## GLYK D-glycerate 3-kinase, chloroplastic, Arabidopsis thaliana

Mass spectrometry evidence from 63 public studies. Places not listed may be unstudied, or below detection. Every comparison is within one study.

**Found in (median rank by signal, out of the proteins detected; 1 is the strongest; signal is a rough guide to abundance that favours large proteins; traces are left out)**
* leaf epidermis (Arabidopsis thaliana with Fusarium graminearum)	rank 210 of 3600 (1 study)
* leaf epidermis	rank 250 of 3700 (1 study)
* leaf	rank 230 of 2100 (17 studies, middle half 210 to 300)
* shoot	rank 340 of 4400 (5 studies, 260 to 660)
* rosette	rank 290 of 3100 (4 studies, 270 to 440)
* seedling (Arabidopsis thaliana with Actinacidiphila cocklensis)	rank 320 of 2400 (1 study)
* seedling (Arabidopsis thaliana with Actinacidiphila bryophytorum)	rank 340 of 2400 (1 study)
* whole plant	rank 520 of 4600 (5 studies, 350 to 720)
* seedling	rank 550 of 3800 (19 studies, middle half 340 to 770)
* cell suspension culture	rank 1900 of 4800 (1 study)
* cultured cells	rank 1700 of 3500 (1 study)
* root	rank 2200 of 5700 (4 studies, 1900 to 3300)
* seed	rank 2600 of 7800 (1 study)

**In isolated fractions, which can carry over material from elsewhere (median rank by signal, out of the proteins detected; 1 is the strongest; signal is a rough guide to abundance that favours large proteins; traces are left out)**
* chloroplasts	rank 210 of 3700 (1 study)
* leaf, membranes	rank 250 of 1500 (1 study)
* leaf, chloroplasts	rank 300 of 1400 (1 study)
* leaf, thylakoid membranes	rank 380 of 2000 (1 study)
* leaf, apoplastic fluid	rank 320 of 1300 (1 study)
* leaf, ammonium sulfate fraction	rank 370 of 1300 (1 study)
* leaf apoplast, apoplastic fluid	rank 480 of 1800 (1 study)
* shoot, thylakoids	rank 720 of 2600 (1 study)

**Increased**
* dry seeds of Arabidopsis thaliana | YFP-AFP2 overexpression vs dwa1 dwa2 double mutant, both in dwa1 dwa2 background | quantified only in YFP-AFP2 dwa1 dwa2 (n=3)
* apoplastic cell wall-associated proteins extracted with CaCl2 from rosettes of Arabidopsis thaliana accession Col-0 | cold acclimation vs non-acclimated | 1.9× (n=4)
* whole seedlings of Arabidopsis thaliana Col-0 grown 3 days in the dark | 48 h white light vs 0 h (etiolated) | 2× (n=3)
* whole seedlings of Arabidopsis thaliana Col-0 grown 3 days in the dark | 72 h white light vs 0 h (etiolated) | 2.7× (n=3)
* whole seedlings of Arabidopsis thaliana Col-0 grown 3 days in the dark | 96 h white light vs 0 h (etiolated) | 2.8× (n=3)
* Arabidopsis thaliana cell suspension cultures | light-grown vs dark-grown | 2× (n=4)

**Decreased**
* leaves of Arabidopsis thaliana | amiNAA10 knockdown vs wild type | 1.8× (n=3)
* seedlings of Arabidopsis thaliana Col-0 | gun1-101 clpc1 double mutant (20 days) vs wild type (11 days) | 1.7× (n=3)
* 3-day-old Arabidopsis thaliana seedlings | bpg2 mutant with heterozygous uS10c deletion vs wild type | 3.1× (n=3)
* rof1 rof2 double mutant Arabidopsis thaliana seedlings vs wild-type Arabidopsis thaliana seedlings | rof1 rof2 double mutant vs wild type, both at 22 °C | 1.6× (n=3)
* 6-day-old Arabidopsis thaliana Col-0 seedlings | lincomycin vs untreated, in Col-0 | 35× (n=3)
* 6-day-old Arabidopsis thaliana gun1-102 mutant seedlings | lincomycin vs untreated, in gun1-102 mutant | 13× (n=3)
* shoots of 14-day-old Arabidopsis thaliana seedlings grown on MS Gelzan plates | proUBQ10::sfGFP-MfnG (OMY-producing) vs wild type | 1.6× (n=3)
* Arabidopsis thaliana Col-0 plants | nitrogen starvation vs control with nitrogen | 1.8× (n=4)
* Arabidopsis thaliana plants | nitrogen starvation vs control with nitrogen, in atg5 knockout | 2.3× (n=4)
* Arabidopsis thaliana plants | nitrogen starvation vs control with nitrogen, in atg7 knockout | 2.3× (n=4)
* Arabidopsis thaliana plants | nitrogen starvation vs control with nitrogen, in atg8 nine-gene mutant | 1.9× (n=4)

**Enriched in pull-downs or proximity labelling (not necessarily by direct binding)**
* anti-GFP pull-downs from Arabidopsis thaliana seedlings | GFP-FREE1 pull-down vs GFP alone | quantified only in GFP-FREE1 (n=3)